# TBX5 T-box transcription factor TBX5 in Homo sapiens

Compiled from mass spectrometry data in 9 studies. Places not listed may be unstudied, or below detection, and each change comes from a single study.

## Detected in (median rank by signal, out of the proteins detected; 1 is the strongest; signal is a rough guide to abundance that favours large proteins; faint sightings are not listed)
• NB1 cells: no. 5200 of 8300 (2 studies, 3800 to 6600)
• HAP1 cells: no. 5500 of 8300 (2 studies, 4800 to 6300)
• iPSC-derived dopaminergic neurons: no. 5900 of 8800 (1 study)

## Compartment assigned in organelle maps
• nucleus: NCI-H727 cells

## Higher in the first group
• human IMR90 lung fibroblasts | 8 uM Bortezomib (4 h) vs untreated, senescent cells | 1.5× (n=4)
• human NB1 neuroblastoma cells | ALKAL2 with lorlatinib vs ALKAL2 alone, 24 h | 1.4× (n=2)

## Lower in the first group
• NP-40-soluble fraction of human IMR90 lung fibroblasts | replicative senescent vs proliferative | 1.8× (n=4)
• proliferative early-passage human IMR90 lung fibroblasts | Inflachromene (5 days) vs untreated | 3.1× (n=3)

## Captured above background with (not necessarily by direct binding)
• anti-TBX5 pull-downs from nuclear extracts of human iPSC-derived cardiac progenitors | anti-TBX5 pull-down vs control | quantified only in TBX5 (n=3)

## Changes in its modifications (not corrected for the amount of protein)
• K339 acetylation (Q99593): human HAP1 cells | MS-275 (3 µM, 24 h) vs untreated | 1.9× lower (n=3)
• K339 acetylation (Q99593): human HAP1 cells | HDAC3 knockout with catalytically inactive HDAC3 vs wild type | 1.8× lower (n=3)